Title: mrpl17 (Large ribosomal subunit protein bL17m) in Danio rerio

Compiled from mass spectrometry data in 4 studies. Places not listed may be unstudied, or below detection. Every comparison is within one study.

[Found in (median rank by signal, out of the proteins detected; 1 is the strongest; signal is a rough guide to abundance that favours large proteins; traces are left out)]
larval trunk — rank 2000 of 5700 (1 study)
ventricle — rank 1900 of 5000 (1 study)
PAC2 cells — rank 2200 of 6400 (1 study)
atrium — rank 2600 of 5300 (1 study)
liver — rank 3500 of 5200 (1 study)

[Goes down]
day 18 (early stationary phase) vs day 7 (mid-exponential phase) [zebrafish PAC2 embryonic cell line cultured cells]: 2.1x (n=3)